**CHLRE_07g342800v5 – 2-oxoadipate dioxygenase/decarboxylase in Chlamydomonas reinhardtii**

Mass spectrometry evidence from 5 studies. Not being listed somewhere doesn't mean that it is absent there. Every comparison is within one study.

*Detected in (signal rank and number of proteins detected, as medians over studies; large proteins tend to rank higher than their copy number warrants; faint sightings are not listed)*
cultured cells [#2600 of 5300 (4 studies, 1800 to 6300)]

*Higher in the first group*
Chlamydomonas reinhardtii CC-4349 cells grown photoautotrophically | very low CO2 (24 h) vs high CO2, in wild type | 7.7x (n=6)
Chlamydomonas reinhardtii CC-4349 cells grown photoautotrophically | very low CO2 (24 h) vs high CO2, in CP12 deletion mutant | 4.6x (n=6)